# H671_1g1417, Spartin in Cricetulus griseus [G3HGB8]

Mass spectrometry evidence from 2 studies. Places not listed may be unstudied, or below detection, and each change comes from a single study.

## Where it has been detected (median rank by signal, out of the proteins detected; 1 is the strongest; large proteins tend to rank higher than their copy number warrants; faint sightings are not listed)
CHO-K1 cells  no. 2900 of 5000 (2 studies, 2500 to 3200)
CHO-K1GS cells  no. 3100 of 4700 (1 study)

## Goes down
stationary phase (168 h) vs exponential growth phase (96 h) [non-antibody-producing CHO-K1GS cells grown in shake-flask culture]: 1.6× (n=4)